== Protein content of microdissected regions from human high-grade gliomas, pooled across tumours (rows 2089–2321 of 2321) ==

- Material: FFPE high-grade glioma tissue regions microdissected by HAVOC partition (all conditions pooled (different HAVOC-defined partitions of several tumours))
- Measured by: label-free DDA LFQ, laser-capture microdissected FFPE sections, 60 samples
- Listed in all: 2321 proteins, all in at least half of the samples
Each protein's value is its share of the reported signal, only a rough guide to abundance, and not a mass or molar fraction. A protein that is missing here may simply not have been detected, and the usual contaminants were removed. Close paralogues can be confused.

{"gene": "SNX18", "protein": "Sorting nexin-18", "amount (ppm)": 26}
{"gene": "PRPSAP1", "protein": "Phosphoribosyl pyrophosphate synthase-associated protein 1", "amount (ppm)": 26}
{"gene": "ICAM1", "protein": "Intercellular adhesion molecule 1", "amount (ppm)": 26}
{"gene": "LINGO1", "protein": "Leucine-rich repeat and immunoglobulin-like domain-containing nogo receptor-interacting protein 1", "amount (ppm)": 26}
{"gene": "DNAJA3", "protein": "DnaJ homolog subfamily A member 3, mitochondrial", "amount (ppm)": 25}
{"gene": "MRPL23", "protein": "Large ribosomal subunit protein uL23m", "amount (ppm)": 25}
{"gene": "DIRAS1", "protein": "GTP-binding protein Di-Ras1", "amount (ppm)": 25}
{"gene": "RHOG", "protein": "Rho-related GTP-binding protein RhoG", "amount (ppm)": 25}
{"gene": "RANBP3", "protein": "Ran-binding protein 3", "amount (ppm)": 25}
{"gene": "CADPS/CADPS2", "protein": "Calcium-dependent secretion activator 1", "amount (ppm)": 25}
{"gene": "NCEH1", "protein": "Neutral cholesterol ester hydrolase 1", "amount (ppm)": 25}
{"gene": "NCS1", "protein": "Neuronal calcium sensor 1", "amount (ppm)": 25}
{"gene": "CARS1", "protein": "Cysteine--tRNA ligase, cytoplasmic", "amount (ppm)": 25}
{"gene": "AGAP3", "protein": "Arf-GAP with GTPase, ANK repeat and PH domain-containing protein 3", "amount (ppm)": 25}
{"gene": "TIMM44", "protein": "Mitochondrial import inner membrane translocase subunit TIM44", "amount (ppm)": 25}
{"gene": "ATP6V1F", "protein": "V-type proton ATPase subunit F", "amount (ppm)": 25}
{"gene": "ATXN2L", "protein": "Ataxin-2-like protein", "amount (ppm)": 25}
{"gene": "FBN1", "protein": "Fibrillin-1", "amount (ppm)": 25}
{"gene": "NCAPG2", "protein": "Condensin-2 complex subunit G2", "amount (ppm)": 25}
{"gene": "CEP170", "protein": "Centrosomal protein of 170 kDa", "amount (ppm)": 25}
{"gene": "NT5DC2", "protein": "5'-nucleotidase domain-containing protein 2", "amount (ppm)": 25}
{"gene": "ENAH", "protein": "Protein enabled homolog", "amount (ppm)": 25}
{"gene": "TP53BP1", "protein": "TP53-binding protein 1", "amount (ppm)": 25}
{"gene": "SMAD2", "protein": "Mothers against decapentaplegic homolog 2", "amount (ppm)": 25}
{"gene": "KIF3A", "protein": "Kinesin-like protein KIF3A", "amount (ppm)": 25}
{"gene": "COL1A1", "protein": "Collagen alpha-1(I) chain", "amount (ppm)": 25}
{"gene": "FAH", "protein": "Fumarylacetoacetase", "amount (ppm)": 24}
{"gene": "LIG3", "protein": "DNA ligase 3", "amount (ppm)": 24}
{"gene": "MRPS23", "protein": "Small ribosomal subunit protein mS23", "amount (ppm)": 24}
{"gene": "ENPP6", "protein": "Glycerophosphocholine cholinephosphodiesterase ENPP6", "amount (ppm)": 24}
{"gene": "CA3", "protein": "Carbonic anhydrase 3", "amount (ppm)": 24}
{"gene": "HCLS1", "protein": "Hematopoietic lineage cell-specific protein", "amount (ppm)": 24}
{"gene": "NENF", "protein": "Neudesin", "amount (ppm)": 24}
{"gene": "ATL1", "protein": "Atlastin-1", "amount (ppm)": 24}
{"gene": "TOM1L2", "protein": "TOM1-like protein 2", "amount (ppm)": 24}
{"gene": "EMC2", "protein": "ER membrane protein complex subunit 2", "amount (ppm)": 24}
{"gene": "GDA", "protein": "Guanine deaminase", "amount (ppm)": 24}
{"gene": "RBP4", "protein": "Retinol-binding protein 4", "amount (ppm)": 24}
{"gene": "SPR", "protein": "Sepiapterin reductase", "amount (ppm)": 23}
{"gene": "VPS45", "protein": "Vacuolar protein sorting-associated protein 45", "amount (ppm)": 23}
{"gene": "CPSF1", "protein": "Cleavage and polyadenylation specificity factor subunit 1", "amount (ppm)": 23}
{"gene": "LSM7", "protein": "U6 snRNA-associated Sm-like protein LSm7", "amount (ppm)": 23}
{"gene": "STRN4", "protein": "Striatin-4", "amount (ppm)": 23}
{"gene": "DCAKD", "protein": "Dephospho-CoA kinase domain-containing protein", "amount (ppm)": 23}
{"gene": "PTGFRN", "protein": "Prostaglandin F2 receptor negative regulator", "amount (ppm)": 23}
{"gene": "SNX4", "protein": "Sorting nexin-4", "amount (ppm)": 23}
{"gene": "SMC3", "protein": "Structural maintenance of chromosomes protein 3", "amount (ppm)": 23}
{"gene": "TSC22D1/TSC22D2", "protein": "TSC22 domain family protein 1", "amount (ppm)": 23}
{"gene": "SEPHS1", "protein": "Selenide, water dikinase 1", "amount (ppm)": 23}
{"gene": "DTX3L", "protein": "E3 ubiquitin-protein ligase DTX3L", "amount (ppm)": 23}
{"gene": "CELF2", "protein": "CUGBP Elav-like family member 2", "amount (ppm)": 23}
{"gene": "KIF21A", "protein": "Kinesin-like protein KIF21A", "amount (ppm)": 23}
{"gene": "CLINT1", "protein": "Clathrin interactor 1", "amount (ppm)": 23}
{"gene": "CLPTM1", "protein": "Putative lipid scramblase CLPTM1", "amount (ppm)": 23}
{"gene": "MAGI1", "protein": "Membrane-associated guanylate kinase, WW and PDZ domain-containing protein 1", "amount (ppm)": 23}
{"gene": "GMPPB", "protein": "Mannose-1-phosphate guanylyltransferase catalytic subunit beta", "amount (ppm)": 23}
{"gene": "NDUFB8", "protein": "NADH dehydrogenase [ubiquinone] 1 beta subcomplex subunit 8, mitochondrial", "amount (ppm)": 23}
{"gene": "LRRC4B", "protein": "Leucine-rich repeat-containing protein 4B", "amount (ppm)": 23}
{"gene": "PSMD5", "protein": "26S proteasome non-ATPase regulatory subunit 5", "amount (ppm)": 23}
{"gene": "UMPS", "protein": "Uridine 5'-monophosphate synthase", "amount (ppm)": 23}
{"gene": "ACADSB", "protein": "Short/branched chain specific acyl-CoA dehydrogenase, mitochondrial", "amount (ppm)": 23}
{"gene": "XRN2", "protein": "5'-3' exoribonuclease 2", "amount (ppm)": 23}
{"gene": "TIMM8B", "protein": "Mitochondrial import inner membrane translocase subunit Tim8 B", "amount (ppm)": 23}
{"gene": "PCYT2", "protein": "Ethanolamine-phosphate cytidylyltransferase", "amount (ppm)": 23}
{"gene": "NDUFA8", "protein": "NADH dehydrogenase [ubiquinone] 1 alpha subcomplex subunit 8", "amount (ppm)": 23}
{"gene": "PYCR2", "protein": "Pyrroline-5-carboxylate reductase 2", "amount (ppm)": 23}
{"gene": "DNAJC6", "protein": "Auxilin", "amount (ppm)": 23}
{"gene": "ME1", "protein": "NADP-dependent malic enzyme", "amount (ppm)": 23}
{"gene": "MTA1", "protein": "Metastasis-associated protein MTA1", "amount (ppm)": 22}
{"gene": "SAP18", "protein": "Histone deacetylase complex subunit SAP18", "amount (ppm)": 22}
{"gene": "FBP1", "protein": "Fructose-1,6-bisphosphatase 1", "amount (ppm)": 22}
{"gene": "PLOD1", "protein": "Procollagen-lysine,2-oxoglutarate 5-dioxygenase 1", "amount (ppm)": 22}
{"gene": "IFIT3", "protein": "Interferon-induced protein with tetratricopeptide repeats 3", "amount (ppm)": 22}
{"gene": "WASHC5", "protein": "WASH complex subunit 5", "amount (ppm)": 22}
{"gene": "GAPVD1", "protein": "GTPase-activating protein and VPS9 domain-containing protein 1", "amount (ppm)": 22}
{"gene": "SCAF8/SCAF4", "protein": "SR-related and CTD-associated factor 8", "amount (ppm)": 22}
{"gene": "PFDN4", "protein": "Prefoldin subunit 4", "amount (ppm)": 22}
{"gene": "ACSS1", "protein": "Acetyl-coenzyme A synthetase 2-like, mitochondrial", "amount (ppm)": 22}
{"gene": "ADGRG1", "protein": "Adhesion G-protein coupled receptor G1", "amount (ppm)": 22}
{"gene": "NPC2", "protein": "NPC intracellular cholesterol transporter 2", "amount (ppm)": 22}
{"gene": "L1CAM", "protein": "Neural cell adhesion molecule L1", "amount (ppm)": 22}
{"gene": "HMGCS1", "protein": "Hydroxymethylglutaryl-CoA synthase, cytoplasmic", "amount (ppm)": 22}
{"gene": "RBM12B", "protein": "RNA-binding protein 12B", "amount (ppm)": 22}
{"gene": "ANK1", "protein": "Ankyrin-1", "amount (ppm)": 22}
{"gene": "TBCD", "protein": "Tubulin-specific chaperone D", "amount (ppm)": 21}
{"gene": "EXOSC4", "protein": "Exosome complex component RRP41", "amount (ppm)": 21}
{"gene": "CADM2", "protein": "Cell adhesion molecule 2", "amount (ppm)": 21}
{"gene": "ERO1A", "protein": "ERO1-like protein alpha", "amount (ppm)": 21}
{"gene": "DPY19L1/DPY19L2", "protein": "Protein C-mannosyl-transferase DPY19L1", "amount (ppm)": 21}
{"gene": "TIMM9", "protein": "Mitochondrial import inner membrane translocase subunit Tim9", "amount (ppm)": 21}
{"gene": "SUCLG1", "protein": "Succinate--CoA ligase [ADP/GDP-forming] subunit alpha, mitochondrial", "amount (ppm)": 21}
{"gene": "ISG15", "protein": "Ubiquitin-like protein ISG15", "amount (ppm)": 21}
{"gene": "ITM2C", "protein": "Integral membrane protein 2C", "amount (ppm)": 21}
{"gene": "DNAJB4", "protein": "DnaJ homolog subfamily B member 4", "amount (ppm)": 21}
{"gene": "ZNF512", "protein": "Zinc finger protein 512", "amount (ppm)": 21}
{"gene": "OAS1", "protein": "2'-5'-oligoadenylate synthase 1", "amount (ppm)": 21}
{"gene": "NAGA", "protein": "Alpha-N-acetylgalactosaminidase", "amount (ppm)": 21}
{"gene": "SPTB", "protein": "Spectrin beta chain, erythrocytic", "amount (ppm)": 21}
{"gene": "DNAJC9", "protein": "DnaJ homolog subfamily C member 9", "amount (ppm)": 21}
{"gene": "TIMM50", "protein": "Mitochondrial import inner membrane translocase subunit TIM50", "amount (ppm)": 21}
{"gene": "CDC42EP1", "protein": "Cdc42 effector protein 1", "amount (ppm)": 20}
{"gene": "PRPH", "protein": "Peripherin", "amount (ppm)": 20}
{"gene": "PTGR3", "protein": "Prostaglandin reductase 3", "amount (ppm)": 20}
{"gene": "NELFA", "protein": "Negative elongation factor A", "amount (ppm)": 20}
{"gene": "GTF2A1", "protein": "Transcription initiation factor IIA subunit 1", "amount (ppm)": 20}
{"gene": "NT5DC3", "protein": "5'-nucleotidase domain-containing protein 3", "amount (ppm)": 20}
{"gene": "GATAD2B", "protein": "Transcriptional repressor p66-beta", "amount (ppm)": 20}
{"gene": "LGALS9/LGALS9C/LGALS9B", "protein": "Galectin-9", "amount (ppm)": 20}
{"gene": "NUP43", "protein": "Nucleoporin Nup43", "amount (ppm)": 20}
{"gene": "CTNNBL1", "protein": "Beta-catenin-like protein 1", "amount (ppm)": 20}
{"gene": "GCN1", "protein": "Stalled ribosome sensor GCN1", "amount (ppm)": 20}
{"gene": "IFIT5", "protein": "Interferon-induced protein with tetratricopeptide repeats 5", "amount (ppm)": 20}
{"gene": "NUP155", "protein": "Nuclear pore complex protein Nup155", "amount (ppm)": 20}
{"gene": "POLR2E", "protein": "DNA-directed RNA polymerases I, II, and III subunit RPABC1", "amount (ppm)": 20}
{"gene": "LCMT1", "protein": "Leucine carboxyl methyltransferase 1", "amount (ppm)": 19}
{"gene": "ITPR2", "protein": "Inositol 1,4,5-trisphosphate-gated calcium channel ITPR2", "amount (ppm)": 19}
{"gene": "ARMCX3", "protein": "Armadillo repeat-containing X-linked protein 3", "amount (ppm)": 19}
{"gene": "DDX21", "protein": "Nucleolar RNA helicase 2", "amount (ppm)": 19}
{"gene": "FBLN1", "protein": "Fibulin-1", "amount (ppm)": 19}
{"gene": "ECPAS", "protein": "Proteasome adapter and scaffold protein ECM29", "amount (ppm)": 19}
{"gene": "TRIO", "protein": "Triple functional domain protein", "amount (ppm)": 19}
{"gene": "MACROH2A2", "protein": "Core histone macro-H2A.2", "amount (ppm)": 19}
{"gene": "COLGALT1", "protein": "Procollagen galactosyltransferase 1", "amount (ppm)": 19}
{"gene": "EXOSC6", "protein": "Exosome complex component MTR3", "amount (ppm)": 19}
{"gene": "CACNA2D1", "protein": "Voltage-dependent calcium channel subunit alpha-2/delta-1", "amount (ppm)": 19}
{"gene": "LMAN2", "protein": "Vesicular integral-membrane protein VIP36", "amount (ppm)": 18}
{"gene": "PTPA", "protein": "Serine/threonine-protein phosphatase 2A activator", "amount (ppm)": 18}
{"gene": "NLN", "protein": "Neurolysin, mitochondrial", "amount (ppm)": 18}
{"gene": "NGLY1", "protein": "Peptide-N(4)-(N-acetyl-beta-glucosaminyl)asparagine amidase", "amount (ppm)": 18}
{"gene": "SRPRB", "protein": "Signal recognition particle receptor subunit beta", "amount (ppm)": 18}
{"gene": "CAST", "protein": "Calpastatin", "amount (ppm)": 18}
{"gene": "MYL6B", "protein": "Myosin light chain 6B", "amount (ppm)": 18}
{"gene": "GSK3B", "protein": "Glycogen synthase kinase-3 beta", "amount (ppm)": 18}
{"gene": "RECQL", "protein": "ATP-dependent DNA helicase Q1", "amount (ppm)": 18}
{"gene": "ABCF3", "protein": "ATP-binding cassette sub-family F member 3", "amount (ppm)": 18}
{"gene": "TOP2A", "protein": "DNA topoisomerase 2-alpha", "amount (ppm)": 18}
{"gene": "NECTIN1", "protein": "Nectin-1", "amount (ppm)": 18}
{"gene": "WDR37", "protein": "WD repeat-containing protein 37", "amount (ppm)": 18}
{"gene": "SPON1", "protein": "Spondin-1", "amount (ppm)": 18}
{"gene": "CHTOP", "protein": "Chromatin target of PRMT1 protein", "amount (ppm)": 18}
{"gene": "SPTA1", "protein": "Spectrin alpha chain, erythrocytic 1", "amount (ppm)": 18}
{"gene": "GFPT1", "protein": "Glutamine--fructose-6-phosphate aminotransferase [isomerizing] 1", "amount (ppm)": 18}
{"gene": "SLC12A2", "protein": "Solute carrier family 12 member 2", "amount (ppm)": 18}
{"gene": "HDHD3", "protein": "Haloacid dehalogenase-like hydrolase domain-containing protein 3", "amount (ppm)": 18}
{"gene": "LHPP", "protein": "Phospholysine phosphohistidine inorganic pyrophosphate phosphatase", "amount (ppm)": 18}
{"gene": "TMED7", "protein": "Transmembrane emp24 domain-containing protein 7", "amount (ppm)": 17}
{"gene": "BUD31", "protein": "Protein BUD31 homolog", "amount (ppm)": 17}
{"gene": "IRS2", "protein": "Insulin receptor substrate 2", "amount (ppm)": 17}
{"gene": "GNG3", "protein": "Guanine nucleotide-binding protein G(I)/G(S)/G(O) subunit gamma-3", "amount (ppm)": 17}
{"gene": "SKIC3", "protein": "Superkiller complex protein 3", "amount (ppm)": 17}
{"gene": "PAIP1", "protein": "Polyadenylate-binding protein-interacting protein 1", "amount (ppm)": 17}
{"gene": "TSR1", "protein": "Pre-rRNA-processing protein TSR1 homolog", "amount (ppm)": 17}
{"gene": "IQSEC1", "protein": "IQ motif and SEC7 domain-containing protein 1", "amount (ppm)": 17}
{"gene": "VAT1L", "protein": "Synaptic vesicle membrane protein VAT-1 homolog-like", "amount (ppm)": 17}
{"gene": "OCIAD1", "protein": "OCIA domain-containing protein 1", "amount (ppm)": 17}
{"gene": "TMX3", "protein": "Protein disulfide-isomerase TMX3", "amount (ppm)": 17}
{"gene": "PWP2", "protein": "Periodic tryptophan protein 2 homolog", "amount (ppm)": 17}
{"gene": "NIPSNAP3A", "protein": "Protein NipSnap homolog 3A", "amount (ppm)": 16}
{"gene": "PSPH", "protein": "Phosphoserine phosphatase", "amount (ppm)": 16}
{"gene": "TMOD1", "protein": "Tropomodulin-1", "amount (ppm)": 16}
{"gene": "JCHAIN", "protein": "Immunoglobulin J chain", "amount (ppm)": 16}
{"gene": "PDE4DIP", "protein": "Myomegalin", "amount (ppm)": 16}
{"gene": "RPL37A", "protein": "Large ribosomal subunit protein eL43", "amount (ppm)": 16}
{"gene": "TMX2", "protein": "Thioredoxin-related transmembrane protein 2", "amount (ppm)": 16}
{"gene": "DNAJC11", "protein": "DnaJ homolog subfamily C member 11", "amount (ppm)": 16}
{"gene": "DDX39A", "protein": "ATP-dependent RNA helicase DDX39A", "amount (ppm)": 16}
{"gene": "NSDHL", "protein": "Sterol-4-alpha-carboxylate 3-dehydrogenase, decarboxylating", "amount (ppm)": 16}
{"gene": "GOLIM4", "protein": "Golgi integral membrane protein 4", "amount (ppm)": 15}
{"gene": "PHF24", "protein": "PHD finger protein 24", "amount (ppm)": 15}
{"gene": "WASHC4", "protein": "WASH complex subunit 4", "amount (ppm)": 15}
{"gene": "AP3B2", "protein": "AP-3 complex subunit beta-2", "amount (ppm)": 15}
{"gene": "GPS1", "protein": "COP9 signalosome complex subunit 1", "amount (ppm)": 15}
{"gene": "WDR13", "protein": "WD repeat-containing protein 13", "amount (ppm)": 15}
{"gene": "PLAA", "protein": "Phospholipase A-2-activating protein", "amount (ppm)": 15}
{"gene": "EXOC6B", "protein": "Exocyst complex component 6B", "amount (ppm)": 15}
{"gene": "MAP6D1", "protein": "MAP6 domain-containing protein 1", "amount (ppm)": 15}
{"gene": "MRPL49", "protein": "Large ribosomal subunit protein mL49", "amount (ppm)": 15}
{"gene": "RDH14", "protein": "Retinol dehydrogenase 14", "amount (ppm)": 15}
{"gene": "CEND1", "protein": "Cell cycle exit and neuronal differentiation protein 1", "amount (ppm)": 15}
{"gene": "DMTN", "protein": "Dematin", "amount (ppm)": 15}
{"gene": "BCL2L1", "protein": "Bcl-2-like protein 1", "amount (ppm)": 15}
{"gene": "IDH3B", "protein": "Isocitrate dehydrogenase [NAD] subunit beta, mitochondrial", "amount (ppm)": 15}
{"gene": "SLC27A4", "protein": "Long-chain fatty acid transport protein 4", "amount (ppm)": 15}
{"gene": "EMC1", "protein": "ER membrane protein complex subunit 1", "amount (ppm)": 15}
{"gene": "HPF1", "protein": "Histone PARylation factor 1", "amount (ppm)": 15}
{"gene": "NAA50", "protein": "N-alpha-acetyltransferase 50", "amount (ppm)": 14}
{"gene": "ARVCF", "protein": "Splicing regulator ARVCF", "amount (ppm)": 14}
{"gene": "NFIA", "protein": "Nuclear factor 1 A-type", "amount (ppm)": 14}
{"gene": "CISD1", "protein": "CDGSH iron-sulfur domain-containing protein 1", "amount (ppm)": 14}
{"gene": "LXN", "protein": "Latexin", "amount (ppm)": 14}
{"gene": "RBX1", "protein": "E3 ubiquitin-protein ligase RBX1", "amount (ppm)": 14}
{"gene": "USP15", "protein": "Ubiquitin carboxyl-terminal hydrolase 15", "amount (ppm)": 14}
{"gene": "ARHGAP17", "protein": "Rho GTPase-activating protein 17", "amount (ppm)": 14}
{"gene": "HSPBP1", "protein": "Hsp70-binding protein 1", "amount (ppm)": 14}
{"gene": "ASRGL1", "protein": "Isoaspartyl peptidase/L-asparaginase", "amount (ppm)": 14}
{"gene": "SLC25A25", "protein": "Mitochondrial adenyl nucleotide antiporter SLC25A25", "amount (ppm)": 13}
{"gene": "CBS", "protein": "Cystathionine beta-synthase", "amount (ppm)": 13}
{"gene": "MPG", "protein": "DNA-3-methyladenine glycosylase", "amount (ppm)": 13}
{"gene": "PGP", "protein": "Glycerol-3-phosphate phosphatase", "amount (ppm)": 13}
{"gene": "MAG", "protein": "Myelin-associated glycoprotein", "amount (ppm)": 13}
{"gene": "SEC24B", "protein": "Protein transport protein Sec24B", "amount (ppm)": 13}
{"gene": "KPNA2", "protein": "Importin subunit alpha-1", "amount (ppm)": 13}
{"gene": "HAPLN2", "protein": "Hyaluronan and proteoglycan link protein 2", "amount (ppm)": 13}
{"gene": "ILK", "protein": "Scaffold protein ILK", "amount (ppm)": 13}
{"gene": "TGFB1I1", "protein": "Transforming growth factor beta-1-induced transcript 1 protein", "amount (ppm)": 12}
{"gene": "GPNMB", "protein": "Transmembrane glycoprotein NMB", "amount (ppm)": 12}
{"gene": "BYSL", "protein": "Bystin", "amount (ppm)": 12}
{"gene": "METAP2", "protein": "Methionine aminopeptidase 2", "amount (ppm)": 12}
{"gene": "MXRA7", "protein": "Matrix-remodeling-associated protein 7", "amount (ppm)": 11}
{"gene": "PFKFB2", "protein": "6-phosphofructo-2-kinase/fructose-2,6-bisphosphatase 2", "amount (ppm)": 11}
{"gene": "NBAS", "protein": "NBAS subunit of NRZ tethering complex", "amount (ppm)": 11}
{"gene": "RAB12", "protein": "Ras-related protein Rab-12", "amount (ppm)": 10}
{"gene": "DNAJC13", "protein": "DnaJ homolog subfamily C member 13", "amount (ppm)": 10}
{"gene": "RBBP7", "protein": "Histone-binding protein RBBP7", "amount (ppm)": 9.8}
{"gene": "POSTN", "protein": "Periostin", "amount (ppm)": 9.1}
{"gene": "OSBPL1A", "protein": "Oxysterol-binding protein-related protein 1", "amount (ppm)": 9.1}
{"gene": "NAPRT", "protein": "Nicotinate phosphoribosyltransferase", "amount (ppm)": 9}
{"gene": "LYN/HCK", "protein": "Tyrosine-protein kinase Lyn", "amount (ppm)": 9}
{"gene": "SYMPK", "protein": "Symplekin", "amount (ppm)": 8.9}
{"gene": "COL3A1", "protein": "Collagen alpha-1(III) chain", "amount (ppm)": 8.8}
{"gene": "TTC1", "protein": "Tetratricopeptide repeat protein 1", "amount (ppm)": 8.7}
{"gene": "WRNIP1", "protein": "ATPase WRNIP1", "amount (ppm)": 8.6}
{"gene": "RAB1A", "protein": "Ras-related protein Rab-1A", "amount (ppm)": 8.6}
{"gene": "S100A16", "protein": "Protein S100-A16", "amount (ppm)": 8.6}
{"gene": "SF3A2", "protein": "Splicing factor 3A subunit 2", "amount (ppm)": 8.2}
{"gene": "NECAB2", "protein": "N-terminal EF-hand calcium-binding protein 2", "amount (ppm)": 7.9}
{"gene": "CHCHD6", "protein": "MICOS complex subunit MIC25", "amount (ppm)": 7.7}
{"gene": "OSBPL8", "protein": "Oxysterol-binding protein-related protein 8", "amount (ppm)": 7.3}
{"gene": "SYNGR3", "protein": "Synaptogyrin-3", "amount (ppm)": 7.2}
{"gene": "SUMF2", "protein": "Inactive C-alpha-formylglycine-generating enzyme 2", "amount (ppm)": 7.2}
{"gene": "SPARCL1", "protein": "SPARC-like protein 1", "amount (ppm)": 6.5}
{"gene": "HMGN1", "protein": "Non-histone chromosomal protein HMG-14", "amount (ppm)": 6.3}
{"gene": "ARFGAP1", "protein": "ADP-ribosylation factor GTPase-activating protein 1", "amount (ppm)": 3.4}